DCUN1D1 DCN1, defective in cullin neddylation 1, domain containing 1 in Sus scrofa [ENSSSCP00000019975]

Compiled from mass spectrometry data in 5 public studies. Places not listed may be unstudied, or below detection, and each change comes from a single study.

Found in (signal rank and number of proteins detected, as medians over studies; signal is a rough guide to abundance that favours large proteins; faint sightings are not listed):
pancreatic ductal organoids [no. 1900 of 8300 (1 study)]
right atrium [no. 1700 of 5200 (1 study)]
left atrium [no. 1800 of 5200 (1 study)]
granulosa cells [no. 1700 of 4300 (1 study)]
left ventricle [no. 2100 of 5000 (1 study)]
peripheral blood mononuclear cells [no. 1700 of 2800 (1 study)]
right ventricle [no. 2300 of 5000 (1 study)]
pancreas [no. 3200 of 6900 (1 study)]